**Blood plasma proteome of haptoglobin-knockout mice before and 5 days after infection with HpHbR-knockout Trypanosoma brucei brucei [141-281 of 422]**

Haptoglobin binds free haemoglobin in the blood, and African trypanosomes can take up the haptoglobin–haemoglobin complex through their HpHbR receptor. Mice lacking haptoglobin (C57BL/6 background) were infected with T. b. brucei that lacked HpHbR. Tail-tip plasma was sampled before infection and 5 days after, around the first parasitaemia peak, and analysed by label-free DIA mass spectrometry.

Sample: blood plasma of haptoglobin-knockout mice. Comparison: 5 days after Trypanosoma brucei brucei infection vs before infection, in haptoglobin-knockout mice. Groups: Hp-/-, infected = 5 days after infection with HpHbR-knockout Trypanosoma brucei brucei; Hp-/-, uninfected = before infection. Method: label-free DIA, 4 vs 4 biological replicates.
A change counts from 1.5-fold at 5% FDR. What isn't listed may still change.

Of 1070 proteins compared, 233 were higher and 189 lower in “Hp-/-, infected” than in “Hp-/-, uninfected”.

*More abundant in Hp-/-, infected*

| gene | protein name | factor | consistent replicates |
| --- | --- | --- | --- |
| Acat2 | Acetyl-CoA acetyltransferase, cytosolic | 5.4-fold | 4/4 |
| Hsp90aa1 | Heat shock protein HSP 90-alpha | 5.4-fold | 4/4 |
| Dhrs11 | Dehydrogenase/reductase SDR family member 11 | 5.4-fold | 4/4 |
| Fasn | Fatty acid synthase | 5.3-fold | 4/4 |
| Acaa2 | 3-ketoacyl-CoA thiolase, mitochondrial | 5.3-fold | 4/4 |
| Hba | Hemoglobin subunit alpha | 5.2-fold | 4/4 |
| Gclc | Glutamate--cysteine ligase catalytic subunit | 5.1-fold | 4/4 |
| Nid1 | Nidogen-1 | 5-fold | 4/4 |
| Sec14l2 | SEC14-like protein 2 | 4.9-fold | 4/4 |
| Pnp2 | Purine nucleoside phosphorylase | 4.7-fold | 4/4 |
| Pnp | Purine nucleoside phosphorylase | 4.7-fold | 4/4 |
| Isg15 | Ubiquitin-like protein ISG15 | 4.6-fold | 4/4 |
| Ctss | Cathepsin S | 4.6-fold | 4/4 |
| Nme1 | Nucleoside diphosphate kinase A | 4.6-fold | 4/4 |
| Pla1a | Phospholipase A1 member A | 4.6-fold | 4/4 |
| Cat | Catalase | 4.5-fold | 4/4 |
| Prdx2 | Peroxiredoxin-2 | 4.4-fold | 4/4 |
| Aldh1a7 | Aldehyde dehydrogenase, cytosolic 1 | 4.4-fold | 4/4 |
| Mpo | Myeloperoxidase | 4.4-fold | 4/4 |
| Ca2 | Carbonic anhydrase 2 | 4.3-fold | 4/4 |
| Serpina3n | Serine protease inhibitor A3N | 4.3-fold | 4/4 |
| Hyou1 | Hypoxia up-regulated protein 1 | 4.2-fold | 4/4 |
| Pygl | Glycogen phosphorylase, liver form | 4.2-fold | 4/4 |
| Nucb1 | Nucleobindin-1 | 4.1-fold | 4/4 |
| Fabp4 | Fatty acid-binding protein, adipocyte | 4.1-fold | 4/4 |
| Pgam2 | Phosphoglycerate mutase 2 | 4.1-fold | 4/4 |
| Lgals3bp | Galectin-3-binding protein | 4.1-fold | 4/4 |
| Psme1 | Proteasome activator complex subunit 1 | 4-fold | 4/4 |
| Gstm1 | Glutathione S-transferase Mu 1 | 4-fold | 4/4 |
| Apof | Apolipoprotein F | 4-fold | 4/4 |
| Hbb-bs | Beta-globin | 4-fold | 4/4 |
| Khsrp | Far upstream element-binding protein 2 | 3.9-fold | 4/4 |
| H2-Q4 | Histocompatibility 2, Q region locus 4 | 3.9-fold | 4/4 |
| Amy2a5 | Pancreatic alpha-amylase 2a5 | 3.9-fold | 4/4 |
| Cd48 | CD48 antigen | 3.8-fold | 3/3 |
| Scgb1a1 | Uteroglobin | 3.8-fold | 4/4 |
| Sod1 | Superoxide dismutase [Cu-Zn] | 3.8-fold | 4/4 |
| Apon | Apolipoprotein N | 3.7-fold | 4/4 |
| Psmb10 | Proteasome subunit beta type-10 | 3.7-fold | 4/4 |
| Naprt | Nicotinate phosphoribosyltransferase | 3.7-fold | 4/4 |
| Spr | Sepiapterin reductase | 3.7-fold | 4/4 |
| Adsl | Adenylosuccinate lyase | 3.7-fold | 4/4 |
| Glo1 | Lactoylglutathione lyase | 3.6-fold | 4/4 |
| Psme2 | Proteasome activator complex subunit 2 | 3.6-fold | 4/4 |
| Pla2g7 | Platelet-activating factor acetylhydrolase | 3.6-fold | 4/4 |
| Ran | GTP-binding nuclear protein Ran | 3.5-fold | 4/4 |
| Vcam1 | Vascular cell adhesion protein 1 | 3.5-fold | 4/4 |
| Pgp | Glycerol-3-phosphate phosphatase | 3.5-fold | 4/4 |
| Aco1 | Cytoplasmic aconitate hydratase | 3.4-fold | 4/4 |
| Cela1 | Chymotrypsin-like elastase family member 1 | 3.4-fold | 4/4 |
| Tpi1 | Triosephosphate isomerase | 3.3-fold | 4/4 |
| Spp1 | Osteopontin | 3.3-fold | 4/4 |
| Apeh | Acylamino-acid-releasing enzyme | 3.3-fold | 4/4 |
| Hspa8 | Heat shock cognate 71 kDa protein | 3.3-fold | 4/4 |
| Icam1 | Intercellular adhesion molecule 1 | 3.3-fold | 4/4 |
| Ppa1 | Inorganic pyrophosphatase | 3.2-fold | 4/4 |
| Gpx1 | Glutathione peroxidase 1 | 3.2-fold | 4/4 |
| Aldoa | Fructose-bisphosphate aldolase A | 3.1-fold | 4/4 |
| Fn3krp | Ketosamine-3-kinase | 3.1-fold | 4/4 |
| Gapdh | Glyceraldehyde-3-phosphate dehydrogenase | 3.1-fold | 4/4 |
| Il2rg | Cytokine receptor common subunit gamma | 3.1-fold | 4/4 |
| Psmd5 | 26S proteasome non-ATPase regulatory subunit 5 | 3-fold | 4/4 |
| Ldha | L-lactate dehydrogenase A chain | 3-fold | 4/4 |
| Hsp90ab1 | Heat shock protein HSP 90-beta | 3-fold | 4/4 |
| Got2 | Aspartate aminotransferase, mitochondrial | 3-fold | 4/4 |
| Me1 | NADP-dependent malic enzyme | 3-fold | 4/4 |
| Prdx6 | Peroxiredoxin-6 | 2.9-fold | 4/4 |
| Gpi | Glucose-6-phosphate isomerase | 2.9-fold | 4/4 |
| Aldh9a1 | 4-trimethylaminobutyraldehyde dehydrogenase | 2.9-fold | 4/4 |
| Hnrnpc | Heterogeneous nuclear ribonucleoproteins C1/C2 | 2.9-fold | 4/4 |

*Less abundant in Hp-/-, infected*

| symbol | protein | factor | consistent replicates |
| --- | --- | --- | --- |
| Hspg2 | Basement membrane-specific heparan sulfate proteoglycan core protein | 3.6-fold | 3/3 |
| Ppic | Peptidyl-prolyl cis-trans isomerase C | 3.6-fold | 4/4 |
| Myl12b | Myosin regulatory light chain 12B | 3.5-fold | 4/4 |
| Anxa7 | Annexin A7 | 3.4-fold | 3/3 |
| Igkv4-63 | Immunoglobulin kappa variable 4-63 | 3.3-fold | 4/4 |
| Tubb2a | Tubulin beta-2A chain | 3.3-fold | 4/4 |
| Apoa2 | Apolipoprotein A-II | 3.2-fold | 4/4 |
| Fn1 | Fibronectin | 3.2-fold | 4/4 |
| Comp | Cartilage oligomeric matrix protein | 3.2-fold | 3/3 |
| Serpinf1 | Pigment epithelium-derived factor | 3.2-fold | 4/4 |
| Fbln5 | Fibulin-5 | 3.2-fold | 4/4 |
| Sh3bgrl | Adapter Sh3bgrl | 3.1-fold | 4/4 |
| Klkb1 | Plasma kallikrein | 3.1-fold | 4/4 |
| Fap | Prolyl endopeptidase FAP | 3-fold | 4/4 |
| Proz | Vitamin K-dependent protein Z | 3-fold | 4/4 |
| Tuba4a | Tubulin alpha-4A chain | 3-fold | 4/4 |
| Serpinb1a | Leukocyte elastase inhibitor A | 3-fold | 4/4 |
| Iqgap1 | Ras GTPase-activating-like protein IQGAP1 | 2.9-fold | 4/4 |
| Spp2 | Secreted phosphoprotein 24 | 2.9-fold | 4/4 |
| Lum | Lumican | 2.8-fold | 4/4 |
| Tubb5 | Tubulin beta-5 chain | 2.8-fold | 4/4 |
| Masp1 | Mannan-binding lectin serine protease 1 | 2.8-fold | 4/4 |
| Loxl1 | Lysyl oxidase homolog 1 | 2.8-fold | 4/4 |
| Igfbp3 | Insulin-like growth factor-binding protein 3 | 2.8-fold | 4/4 |
| Anxa1 | Annexin A1 | 2.8-fold | 4/4 |
| Actn4 | Alpha-actinin-4 | 2.8-fold | 4/4 |
| Afm | Afamin | 2.8-fold | 4/4 |
| Mug1 | Murinoglobulin-1 | 2.7-fold | 4/4 |
| Serpina1d | Alpha-1-antitrypsin 1-4 | 2.7-fold | 4/4 |
| Serpina6 | Corticosteroid-binding globulin | 2.7-fold | 4/4 |
| Cd248 | Endosialin | 2.7-fold | 4/4 |
| Tfrc | Transferrin receptor protein 1 | 2.7-fold | 4/4 |
| Umod | Uromodulin | 2.7-fold | 4/4 |
| Ighv1-62-2 | Immunoglobulin heavy variable 1-62-2 | 2.7-fold | 4/4 |
| Gpld1 | Phosphatidylinositol-glycan-specific phospholipase D | 2.7-fold | 4/4 |
| Vasn | Vasorin | 2.7-fold | 4/4 |
| Ces1c | Carboxylesterase 1C | 2.7-fold | 4/4 |
| Hgfac | Hepatocyte growth factor activator serine protease | 2.7-fold | 4/4 |
| Gsn | Gelsolin | 2.7-fold | 4/4 |
| Serpina1a | Alpha-1-antitrypsin 1-1 | 2.7-fold | 4/4 |
| Mbl2 | Mannose-binding protein C | 2.6-fold | 4/4 |
| Fuca1 | Tissue alpha-L-fucosidase | 2.6-fold | 4/4 |
| Masp2 | Mannan-binding lectin serine protease 2 | 2.6-fold | 4/4 |
| Cfhr4 | Complement factor H-related 4 | 2.6-fold | 4/4 |
| Tfpi | Tissue factor pathway inhibitor | 2.6-fold | 4/4 |
| Cpn2 | Carboxypeptidase N subunit 2 | 2.6-fold | 4/4 |
| Pi16 | Peptidase inhibitor 16 | 2.5-fold | 4/4 |
| Man2b1 | Lysosomal alpha-mannosidase | 2.5-fold | 4/4 |
| Thbs4 | Thrombospondin-4 | 2.5-fold | 4/4 |
| Col6a3 | Collagen, type VI, alpha 3 | 2.4-fold | 4/4 |
| Ahsg | Alpha-2-HS-glycoprotein | 2.4-fold | 4/4 |
| Apoh | Beta-2-glycoprotein 1 | 2.4-fold | 4/4 |
| Ace | Angiotensin-converting enzyme | 2.4-fold | 4/4 |
| Arhgdib | Rho GDP-dissociation inhibitor 2 | 2.4-fold | 4/4 |
| Cap1 | Adenylyl cyclase-associated protein 1 | 2.4-fold | 4/4 |
| Fetub | Fetuin-B | 2.4-fold | 4/4 |
| Alb | Albumin | 2.3-fold | 4/4 |
| Cdh5 | Cadherin-5 | 2.3-fold | 4/4 |
| Dpep2 | Dipeptidase 2 | 2.3-fold | 4/4 |
| Serpina1b | Alpha-1-antitrypsin 1-2 | 2.3-fold | 4/4 |
| AI182371 | Expressed sequence AI182371 | 2.3-fold | 4/4 |
| Selenop | Selenoprotein P | 2.3-fold | 4/4 |
| Il1rap | Interleukin-1 receptor accessory protein | 2.3-fold | 4/4 |
| Agt | Angiotensinogen | 2.3-fold | 4/4 |
| Serpinb6 | Serpin B6 | 2.3-fold | 4/4 |
| Ecm1 | Extracellular matrix protein 1 | 2.3-fold | 4/4 |
| Npl | N-acetylneuraminate lyase | 2.2-fold | 4/4 |
| Igkv4-53 | Immunoglobulin kappa variable 4-53 | 2.2-fold | 4/4 |
| Dstn | Destrin | 2.2-fold | 4/4 |
| Lgals3 | Galectin-3 | 2.2-fold | 4/4 |
| Apoc3 | Apolipoprotein C-III | 2.2-fold | 4/4 |